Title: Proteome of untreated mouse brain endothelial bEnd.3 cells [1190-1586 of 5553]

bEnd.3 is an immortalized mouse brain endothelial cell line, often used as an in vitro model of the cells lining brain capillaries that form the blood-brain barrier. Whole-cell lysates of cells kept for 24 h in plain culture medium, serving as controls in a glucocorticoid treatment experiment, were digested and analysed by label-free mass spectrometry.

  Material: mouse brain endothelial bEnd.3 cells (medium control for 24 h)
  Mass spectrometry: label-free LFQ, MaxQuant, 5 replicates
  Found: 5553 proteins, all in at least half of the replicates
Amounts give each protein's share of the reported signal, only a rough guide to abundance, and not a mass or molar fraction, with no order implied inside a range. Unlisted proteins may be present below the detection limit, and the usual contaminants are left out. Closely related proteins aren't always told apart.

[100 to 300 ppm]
  Abcf1 ATP-binding cassette sub-family F member 1
  Ablim1 Actin-binding LIM protein 1
  Acad9 Complex I assembly factor ACAD9, mitochondrial
  Acadm Medium-chain specific acyl-CoA dehydrogenase, mitochondrial
  Acat2 Acetyl-CoA acetyltransferase, cytosolic
  Acbd3 Golgi resident protein GCP60
  Acin1 Apoptotic chromatin condensation inducer in the nucleus
  Aco1 Cytoplasmic aconitate hydratase
  Acp1 Low molecular weight phosphotyrosine protein phosphatase
  Acsl5 Long-chain-fatty-acid--CoA ligase 5
  Actl6a Actin-like protein 6A
  Add1 Alpha-adducin
  Adgrf5 Adhesion G protein-coupled receptor F5
  Adk Adenosine kinase
  Afg2a ATPase family gene 2 protein homolog A
  Ago2 Protein argonaute-2
  Agps Alkyldihydroxyacetonephosphate synthase, peroxisomal
  Ahnak2
  Ak2 Adenylate kinase 2, mitochondrial
  Amdhd2 N-acetylglucosamine-6-phosphate deacetylase
  Ampd2 AMP deaminase 2
  Ampd3 AMP deaminase 3
  Ankfy1 Rabankyrin-5
  Ano6 Anoctamin-6
  Anxa11 Annexin A11
  Arfgap2 ADP-ribosylation factor GTPase-activating protein 2
  Arglu1 Arginine and glutamate-rich protein 1
  Arhgap29 Rho GTPase-activating protein 29
  Arhgap31 Rho GTPase-activating protein 31
  Arih1 E3 ubiquitin-protein ligase ARIH1
  Arl6ip1 ADP-ribosylation factor-like protein 6-interacting protein 1
  Arl8b ADP-ribosylation factor-like protein 8B
  Armc10 Armadillo repeat-containing protein 10
  Arrb1 Beta-arrestin-1
  Atad1 Outer mitochondrial transmembrane helix translocase
  Atp13a1 Endoplasmic reticulum transmembrane helix translocase
  Atp2b1 Plasma membrane calcium-transporting ATPase 1
  Atp5mf ATP synthase F(0) complex subunit f, mitochondrial
  Atrx Transcriptional regulator ATRX
  Bag6 Large proline-rich protein BAG6
  Bcat2 Branched-chain-amino-acid aminotransferase, mitochondrial
  Bola2 BolA-like protein 2
  Bphl Serine hydrolase BPHL
  Bpnt1 3'(2'),5'-bisphosphate nucleotidase 1
  Brix1 Ribosome biogenesis protein BRX1 homolog
  Calcrl Calcitonin gene-related peptide type 1 receptor
  Capn1 Calpain-1 catalytic subunit
  Carhsp1 Calcium-regulated heat stable protein 1
  Cat Catalase
  Cbx3 Chromobox protein homolog 3
  Ccdc47 PAT complex subunit CCDC47
  Cd2ap CD2-associated protein
  Cdipt CDP-diacylglycerol--inositol 3-phosphatidyltransferase
  Cdk1 Cyclin-dependent kinase 1
  Cdk17 Cyclin-dependent kinase 17
  Cds2 Phosphatidate cytidylyltransferase 2
  Cfl2 Cofilin-2
  Cisd1 CDGSH iron-sulfur domain-containing protein 1
  Clip2 CAP-Gly domain-containing linker protein 2
  Col4a1 Collagen alpha-1(IV) chain
  Comt Catechol O-methyltransferase
  Cops7a COP9 signalosome complex subunit 7a
  Copz1 Coatomer subunit zeta-1
  Coro7 Coronin-7
  Cpped1 Serine/threonine-protein phosphatase CPPED1
  Cpsf6 Cleavage and polyadenylation specificity factor subunit 6
  Cpt1a Carnitine O-palmitoyltransferase 1, liver isoform
  Cpt2 Carnitine O-palmitoyltransferase 2, mitochondrial
  Crkl Crk-like protein
  Crmp1 Dihydropyrimidinase-related protein 1
  Csnk2a2 Casein kinase II subunit alpha'
  Csnk2b Casein kinase II subunit beta
  Csrp2 Cysteine and glycine-rich protein 2
  Cstf2 Cleavage stimulation factor subunit 2
  Ctbp1 C-terminal-binding protein 1
  Ctsa Lysosomal protective protein
  Ctsh Pro-cathepsin H
  Ctsz Cathepsin Z
  Cul1 Cullin-1
  Cul5 Cullin-5
  Cyc1 Cytochrome c1, heme protein, mitochondrial
  Cyrib CYFIP-related Rac1 interactor B
  Dazap1 DAZ-associated protein 1
  Ddx19a ATP-dependent RNA helicase DDX19A
  Ddx23 Probable ATP-dependent RNA helicase DDX23
  Decr1 2,4-dienoyl-CoA reductase [(3E)-enoyl-CoA-producing], mitochondrial
  Diaph1 Protein diaphanous homolog 1
  Dis3 Exosome complex exonuclease RRP44
  Dnajc2 DnaJ homolog subfamily C member 2
  Dnmt1 DNA (cytosine-5)-methyltransferase 1
  Dock4 Dedicator of cytokinesis protein 4
  Dock9 Dedicator of cytokinesis protein 9
  Dync1li2 Cytoplasmic dynein 1 light intermediate chain 2
  Echs1 Enoyl-CoA hydratase, mitochondrial
  Eif3j1/Eif3j2 Eukaryotic translation initiation factor 3 subunit J-A
  Elmo1 Engulfment and cell motility protein 1
  Emc1 ER membrane protein complex subunit 1
  Eml2 Echinoderm microtubule-associated protein-like 2
  Endod1 Endonuclease domain-containing 1 protein
  Eps15l1 Epidermal growth factor receptor substrate 15-like 1
  Erap1 Endoplasmic reticulum aminopeptidase 1
  Erg Transcriptional regulator ERG
  Ergic1 Endoplasmic reticulum-Golgi intermediate compartment protein 1
  Ero1a ERO1-like protein alpha
  Esyt2 Extended synaptotagmin-2
  Etfdh Electron transfer flavoprotein-ubiquinone oxidoreductase, mitochondrial
  Ewsr1 RNA-binding protein EWS
  Exoc2 Exocyst complex component 2
  Exoc3l2 Exocyst complex component 3-like 2
  Exoc4 Exocyst complex component 4
  Fam114a2 Protein FAM114A2
  Fam98b Protein FAM98B
  Fbp2 Fructose-1,6-bisphosphatase isozyme 2
  Fhod1 FH1/FH2 domain-containing protein 1
  Filip1l Filamin A-interacting protein 1-like
  Fkbp1a Peptidyl-prolyl cis-trans isomerase FKBP1A
  Fn1 Fibronectin
  Fxr2 RNA-binding protein FXR2
  Gaa Lysosomal alpha-glucosidase
  Gak Cyclin-G-associated kinase
  Galnt1 Polypeptide N-acetylgalactosaminyltransferase 1
  Gar1 H/ACA ribonucleoprotein complex subunit 1
  Garre1 Granule associated Rac and RHOG effector 1
  Gfus GDP-L-fucose synthase
  Git2 GIT ArfGAP 2
  Glrx Glutaredoxin-1
  Gna11 Guanine nucleotide-binding protein subunit alpha-11
  Gnb1 Guanine nucleotide-binding protein G(I)/G(S)/G(T) subunit beta-1
  Golga3 Golgin subfamily A member 3
  Gorasp2 Golgi reassembly-stacking protein 2
  Gstm1 Glutathione S-transferase Mu 1
  Gtf2f2 General transcription factor IIF subunit 2
  Gtpbp4 GTP-binding protein 4
  Gusb Beta-glucuronidase
  Hdac2 Histone deacetylase 2
  Herc2 E3 ubiquitin-protein ligase HERC2
  Hibadh 3-hydroxyisobutyrate dehydrogenase, mitochondrial
  Hist2h2aa1/H2ac20/Hist1h2ao/… Histone H2A type 2-A
  Hm13 Signal peptide peptidase
  Hnrnpdl Heterogeneous nuclear ribonucleoprotein D-like
  Hook3 Protein Hook homolog 3
  Hsd17b12 Very-long-chain 3-oxoacyl-CoA reductase
  Idh1 Isocitrate dehydrogenase [NADP] cytoplasmic
  Idh3g Isocitrate dehydrogenase [NAD] subunit gamma 1, mitochondrial
  Ifitm2 Interferon-induced transmembrane protein 2
  Ifitm3 Interferon-induced transmembrane protein 3
  Impa1 Inositol monophosphatase 1
  Inpp1 Inositol polyphosphate 1-phosphatase
  Irgm1 Immunity-related GTPase family M protein 1
  Itgav Integrin alpha-V
  Itgb3 Integrin beta-3
  Jpt2 Jupiter microtubule associated homolog 2
  Kank3 KN motif and ankyrin repeat domain-containing protein 3
  Kpna3 Importin subunit alpha-4
  Ltc4s Leukotriene C4 synthase
  M6pr Cation-dependent mannose-6-phosphate receptor
  Magoh/Magohb Protein mago nashi homolog
  Map1s Microtubule-associated protein 1S
  Map7d1 MAP7 domain-containing protein 1
  Mcu Calcium uniporter protein, mitochondrial
  Mest Mesoderm-specific transcript protein
  Mlkl Mixed lineage kinase domain-like protein
  Mms19 MMS19 nucleotide excision repair protein homolog
  Mmut Methylmalonyl-CoA mutase, mitochondrial
  Mob1b/Mob1a MOB kinase activator 1B
  Mon2 Protein MON2 homolog
  Mpst 3-mercaptopyruvate sulfurtransferase
  Mrpl12 Large ribosomal subunit protein bL12m
  Mtarc2 Mitochondrial amidoxime reducing component 2
  Mtdh Protein LYRIC
  Mtrex Exosome RNA helicase MTR4
  Mtx1 Metaxin-1
  Myo1d Unconventional myosin-Id
  Myo5a Unconventional myosin-Va
  Myo6 Unconventional myosin-VI
  Nae1 NEDD8-activating enzyme E1 regulatory subunit
  Nat10 RNA cytidine acetyltransferase
  Naxd ATP-dependent (S)-NAD(P)H-hydrate dehydratase
  Ncapd2 Condensin complex subunit 1
  Ncln BOS complex subunit NCLN
  Ndufa10 NADH dehydrogenase [ubiquinone] 1 alpha subcomplex subunit 10, mitochondrial
  Ndufa4 Cytochrome c oxidase subunit NDUFA4
  Ndufab1 Acyl carrier protein, mitochondrial
  Ndufb10 NADH dehydrogenase [ubiquinone] 1 beta subcomplex subunit 10
  Ndufb5 NADH dehydrogenase [ubiquinone] 1 beta subcomplex subunit 5, mitochondrial
  Nfs1 Cysteine desulfurase
  Nhsl2 NHS-like protein 2
  Nipsnap2 Protein NipSnap homolog 2
  Nmral1 NmrA-like family domain-containing protein 1
  Nolc1 Nucleolar and coiled-body phosphoprotein 1
  Npepl1 Probable aminopeptidase NPEPL1
  Nrbp1 Nuclear receptor-binding protein
  Nudt21 Cleavage and polyadenylation specificity factor subunit 5
  Nudt5 ADP-sugar pyrophosphatase
  Nup133 Nuclear pore complex protein Nup133
  Nup160 Nuclear pore complex protein Nup160
  Nup50 Nuclear pore complex protein Nup50
  Nxf1 Nuclear RNA export factor 1
  Nxn Nucleoredoxin
  Osbp Oxysterol-binding protein 1
  Oxsr1 Serine/threonine-protein kinase OSR1
  Pafah1b2 Platelet-activating factor acetylhydrolase IB subunit alpha2
  Papss1 Bifunctional 3'-phosphoadenosine 5'-phosphosulfate synthase 1
  Patl1 Protein PAT1 homolog 1
  Pcmt1 Protein-L-isoaspartate(D-aspartate) O-methyltransferase
  Pcyox1 Prenylcysteine oxidase 1
  Pcyt1a Choline-phosphate cytidylyltransferase A
  Pdcd11 Protein RRP5 homolog
  Pdcd5 Programmed cell death protein 5
  Pds5a Sister chromatid cohesion protein PDS5 homolog A
  Pds5b Sister chromatid cohesion protein PDS5 homolog B
  Pdxdc1 Pyridoxal-dependent decarboxylase domain-containing protein 1
  Pelp1 Proline-, glutamic acid- and leucine-rich protein 1
  Pfdn2 Prefoldin subunit 2
  Pfkm ATP-dependent 6-phosphofructokinase, muscle type
  Pgam5 Serine/threonine-protein phosphatase PGAM5, mitochondrial
  Pgp Glycerol-3-phosphate phosphatase
  Pgrmc1 Membrane-associated progesterone receptor component 1
  Pgrmc2 Membrane-associated progesterone receptor component 2
  Pi4ka Phosphatidylinositol 4-kinase alpha
  Pik3c2a Phosphatidylinositol 4-phosphate 3-kinase C2 domain-containing subunit alpha
  Plbd2 Putative phospholipase B-like 2
  Plcg2 1-phosphatidylinositol 4,5-bisphosphate phosphodiesterase gamma-2
  Plpbp Pyridoxal phosphate homeostasis protein
  Plxnd1 Plexin-D1
  Pmpcb Mitochondrial-processing peptidase subunit beta
  Pnkp Bifunctional polynucleotide phosphatase/kinase
  Pnn Pinin
  Pnpla6 Patatin-like phospholipase domain-containing protein 6
  Pnpt1 Polyribonucleotide nucleotidyltransferase 1, mitochondrial
  Poldip3 Polymerase delta-interacting protein 3
  Polr2a DNA-directed RNA polymerase II subunit RPB1
  Polr2b DNA-directed RNA polymerase II subunit RPB2
  Ppp1cb Serine/threonine-protein phosphatase PP1-beta catalytic subunit
  Ppp1r9b Neurabin-2
  Ppp2ca Serine/threonine-protein phosphatase 2A catalytic subunit alpha isoform
  Ppp2r5d Serine/threonine-protein phosphatase 2A 56 kDa regulatory subunit
  Ppp5c Serine/threonine-protein phosphatase 5
  Ppp6r3 Serine/threonine-protein phosphatase 6 regulatory subunit 3
  Prkar2a cAMP-dependent protein kinase type II-alpha regulatory subunit
  Prkd2 Serine/threonine-protein kinase D2
  Procr Endothelial protein C receptor
  Prpf6 Pre-mRNA-processing factor 6
  Prps2 Ribose-phosphate pyrophosphokinase 2
  Psmd9 26S proteasome non-ATPase regulatory subunit 9
  Psme3 Proteasome activator complex subunit 3
  Ptbp3 Polypyrimidine tract-binding protein 3
  Ptpa Serine/threonine-protein phosphatase 2A activator
  Ptpn11 Tyrosine-protein phosphatase non-receptor type 11
  Ptpn23 Tyrosine-protein phosphatase non-receptor type 23
  Ptrh2 Peptidyl-tRNA hydrolase 2, mitochondrial
  Pum3 Pumilio homolog 3
  Qki KH domain-containing RNA-binding protein QKI
  Rab11fip5 Rab11 family-interacting protein 5
  Rab18 Ras-related protein Rab-18
  Rab1b Ras-related protein Rab-1B
  Rab3gap1 Rab3 GTPase-activating protein catalytic subunit
  Rab3gap2 Rab3 GTPase-activating protein non-catalytic subunit
  Rad50 DNA repair protein RAD50
  Rae1 mRNA export factor
  Rala Ras-related protein Ral-A
  Ranbp3 Ran-binding protein 3
  Raver1 Ribonucleoprotein PTB-binding 1
  Rbbp4 Histone-binding protein RBBP4
  Rbm25 RNA-binding protein 25
  Rcc2 Protein RCC2
  Reps1 RalBP1-associated Eps domain-containing protein 1
  Rexo2 Oligoribonuclease, mitochondrial
  Ripor1 Rho family-interacting cell polarization regulator 1
  Rnf13 E3 ubiquitin-protein ligase RNF13
  Rpl37a Large ribosomal subunit protein eL43
  Rpl38 Large ribosomal subunit protein eL38
  Rprd1b Regulation of nuclear pre-mRNA domain-containing protein 1B
  Rps15 Small ribosomal subunit protein uS19
  Rps29 Small ribosomal subunit protein uS14
  Rps6ka3 Ribosomal protein S6 kinase alpha-3
  Rrm1 Ribonucleoside-diphosphate reductase large subunit
  Rrs1 Ribosome biogenesis regulatory protein homolog
  Rttn Rotatin
  Samd9l Sterile alpha motif domain-containing protein 9-like
  Samm50 Sorting and assembly machinery component 50 homolog
  Sap18 Histone deacetylase complex subunit SAP18
  Sar1a Small COPII coat GTPase SAR1A
  Sart1 U4/U6.U5 tri-snRNP-associated protein 1
  Sart3 Spliceosome associated factor 3, U4/U6 recycling protein
  Scarb2 Lysosome membrane protein 2
  Sdhb Succinate dehydrogenase [ubiquinone] iron-sulfur subunit, mitochondrial
  Sec11a Signal peptidase complex catalytic subunit SEC11A
  Sephs1 Selenide, water dikinase 1
  Sepsecs O-phosphoseryl-tRNA(Sec) selenium transferase
  Setd3 Actin-histidine N-methyltransferase
  Sf3a2 Splicing factor 3A subunit 2
  Sf3b5 Splicing factor 3B subunit 5
  Sfxn1 Sideroflexin-1
  Sgta Small glutamine-rich tetratricopeptide repeat-containing protein alpha
  Sh3glb1 Endophilin-B1
  Sh3glb2 Endophilin-B2
  Sh3kbp1 SH3 domain-containing kinase-binding protein 1
  She SH2 domain-containing adapter protein E
  Sipa1 Signal-induced proliferation-associated protein 1
  Slain2 SLAIN motif-containing protein 2
  Slc25a13 Electrogenic aspartate/glutamate antiporter SLC25A13, mitochondrial
  Slc3a2 Amino acid transporter heavy chain SLC3A2
  Slfn5 Schlafen family member 5
  Smc4 Structural maintenance of chromosomes protein 4
  Smu1 WD40 repeat-containing protein SMU1
  Snap23 Synaptosomal-associated protein 23
  Snrnp40 U5 small nuclear ribonucleoprotein 40 kDa protein
  Snrpc U1 small nuclear ribonucleoprotein C
  Snrpe Small nuclear ribonucleoprotein E
  Snu13 NHP2-like protein 1
  Specc1l Cytospin-A
  Spg7 Mitochondrial inner membrane m-AAA protease component paraplegin
  Sqor Sulfide:quinone oxidoreductase, mitochondrial
  Srgap2 SLIT-ROBO Rho GTPase-activating protein 2
  Srpra Signal recognition particle receptor subunit alpha
  Srprb Signal recognition particle receptor subunit beta
  Stmn1 Stathmin
  Stx12 Syntaxin-12
  Sun2 SUN domain-containing protein 2
  Supt5h Transcription elongation factor SPT5
  Syne1 Nesprin-1
  Tbcb Tubulin-folding cofactor B
  Tcerg1 Transcription elongation regulator 1
  Tex10 Testis-expressed protein 10
  Thbd Thrombomodulin
  Thoc1 THO complex subunit 1
  Thoc2 THO complex subunit 2
  Tial1 Nucleolysin TIAR
  Timm13 Mitochondrial import inner membrane translocase subunit Tim13
  Timm50 Mitochondrial import inner membrane translocase subunit TIM50
  Tm9sf3 Transmembrane 9 superfamily member 3
  Tmed9 Transmembrane emp24 domain-containing protein 9
  Tmem33 Transmembrane protein 33
  Tmtc3 Protein O-mannosyl-transferase TMTC3
  Tmx3 Protein disulfide-isomerase TMX3
  Tnpo2 Transportin-2
  Tnpo3 Transportin-3
  Tom1l2 TOM1-like protein 2
  Tp53bp1 TP53-binding protein 1
  Trip11 Thyroid hormone receptor interactor 11
  Tsfm Elongation factor Ts, mitochondrial
  Tspo Translocator protein
  Twf2 Twinfilin-2
  Txndc5 Thioredoxin domain-containing protein 5
  U2surp U2 snRNP-associated SURP motif-containing protein
  Uaca Uveal autoantigen with coiled-coil domains and ankyrin repeats
  Uba3 NEDD8-activating enzyme E1 catalytic subunit
  Ubap2 Ubiquitin-associated protein 2
  Ube2d3/Ube2d2 Ubiquitin-conjugating enzyme E2 D3
  Ube2z Ubiquitin-conjugating enzyme E2 Z
  Ubtf Nucleolar transcription factor 1
  Ubxn1 UBX domain-containing protein 1
  Ufm1 Ubiquitin-fold modifier 1
  Umps Uridine 5'-monophosphate synthase
  Uqcrb Cytochrome b-c1 complex subunit 7
  Uqcrfs1 Cytochrome b-c1 complex subunit Rieske, mitochondrial
  Uqcrq Cytochrome b-c1 complex subunit 8
  Usp15 Ubiquitin carboxyl-terminal hydrolase 15
  Usp4 Ubiquitin carboxyl-terminal hydrolase 4
  Vamp3 Vesicle-associated membrane protein 3
  Vbp1 Prefoldin subunit 3
  Vcpip1 Deubiquitinating protein VCPIP1
  Vdac3 Non-selective voltage-gated ion channel VDAC3
  Vps25 Vacuolar protein-sorting-associated protein 25
  Vps4b Vacuolar protein sorting-associated protein 4B
  Washc5 WASH complex subunit 5
  Wdr11 WD repeat-containing protein 11
  Wdr12 Ribosome biogenesis protein WDR12
  Wdr82 WD repeat-containing protein 82
  Xpo5 Exportin-5
  Xrn2 5'-3' exoribonuclease 2
  Ybx3 Y-box-binding protein 3
  Yme1l1 ATP-dependent zinc metalloprotease YME1L1
  Ythdf3 YTH domain-containing family protein 3
  Zc3h15 Zinc finger CCCH domain-containing protein 15
  Zfr Zinc finger RNA-binding protein
  Zmpste24 CAAX prenyl protease 1 homolog

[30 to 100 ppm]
  Abcd3 ATP-binding cassette sub-family D member 3
  Adcy4 Adenylate cyclase type 4
  Aldh6a1 Methylmalonate-semialdehyde/malonate-semialdehyde dehydrogenase [acylating], mitochondrial
  Inppl1 Phosphatidylinositol 3,4,5-trisphosphate 5-phosphatase 2
  Lmnb2 Lamin-B2
  Luc7l3 Luc7-like protein 3
  Pabpn1 Polyadenylate-binding protein 2
  Ppme1 Protein phosphatase methylesterase 1
  Ptpn1 Tyrosine-protein phosphatase non-receptor type 1
  Rras2 Ras-related protein R-Ras2
  Skic8 Superkiller complex protein 8
  Slc25a20 Mitochondrial carnitine/acylcarnitine carrier protein
  Stam2 Signal transducing adapter molecule 2
  Tmlhe Trimethyllysine dioxygenase, mitochondrial
  Tyms Thymidylate synthase
  Ube3a Ubiquitin-protein ligase E3A
  Uchl5 Ubiquitin carboxyl-terminal hydrolase isozyme L5
  Usp39 Ubiquitin carboxyl-terminal hydrolase 39
  Xaf1 XIAP-associated factor 1